Phosphosite changes in mouse Hepa 1-6 cells after 5 minutes of 11,12-EET versus vehicle

Mouse Hepa 1-6 hepatoma cells were exposed to 11,12-epoxyeicosatrienoic acid (11,12-EET) or its DMSO vehicle for 5 minutes. Phosphopeptides were then enriched on titanium dioxide and quantified without labels. EETs are arachidonic acid epoxides made by cytochrome P450 enzymes, and they have been tied to hepatic insulin signalling.

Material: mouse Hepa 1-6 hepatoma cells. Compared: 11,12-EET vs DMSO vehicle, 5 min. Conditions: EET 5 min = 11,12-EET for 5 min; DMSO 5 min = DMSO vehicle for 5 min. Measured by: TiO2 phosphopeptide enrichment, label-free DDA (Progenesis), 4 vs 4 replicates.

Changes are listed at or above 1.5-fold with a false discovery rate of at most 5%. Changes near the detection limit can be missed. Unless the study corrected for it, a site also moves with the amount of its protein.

Of 5368 phosphorylation sites compared, 8 were higher and 7 lower in “EET 5 min” than in “DMSO 5 min”.

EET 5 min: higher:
  Rbm7 S136 (RNA-binding protein 7) [Q9CQT2] — 52-fold, 4/4 agree
  Nelfe S51 (Negative elongation factor E) [P19426] — 3.7-fold, 4/4 agree
  Brd3 S280 (Bromodomain-containing protein 3) [Q8K2F0] — 2.6-fold, 4/4 agree
  Kif23 T906 (Kinesin-like protein KIF23) [E9Q5G3] — 2.6-fold, 4/4 agree
  Uri1 S439 (Unconventional prefoldin RPB5 interactor) [Q3TLD5] — 2-fold, 4/4 agree
  Ugdh T474 (UDP-glucose 6-dehydrogenase) [O70475] — 1.9-fold, 4/4 agree
  Jpt1 S87 (Jupiter microtubule associated homolog 1) [P97825] — 1.6-fold, 4/4 agree
  Sf3a1 S329 (Splicing factor 3A subunit 1) [Q8K4Z5] — 1.6-fold, 4/4 agree

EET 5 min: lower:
  Bard1 T381 (BRCA1-associated RING domain protein 1) [O70445] — 4.6-fold, 4/4 agree
  Elac2 S797 (Zinc phosphodiesterase ELAC protein 2) [Q80Y81] — 3.1-fold, 4/4 agree
  Ark2n S34 (Protein ARK2N) [Q8BH50] — 2.7-fold, 4/4 agree
  Foxa2 S304 (Hepatocyte nuclear factor 3-beta) [P35583] — 2.6-fold, 4/4 agree
  Pum1 S710 (Pumilio homolog 1) [Q80U78] — 2.4-fold, 4/4 agree
  Myh9 S1714 (Myosin-9) [Q8VDD5] — 2.3-fold, 4/4 agree
  Eif4g3 S490 (Eukaryotic translation initiation factor 4 gamma 3) [Q80XI3] — 2.2-fold, 4/4 agree

The strongest rise is at Rbm7 S136, a subunit of a nuclear RNA exosome targeting complex. The very large fold likely reflects a low baseline signal. Other sites that rise or fall include ones on transcription and RNA-processing factors (Nelfe, Brd3, Sf3a1), on the DNA-damage mediator Bard1 and on the liver transcription factor Foxa2. These are peptide intensities not corrected for total protein, although protein amounts are unlikely to shift within 5 minutes.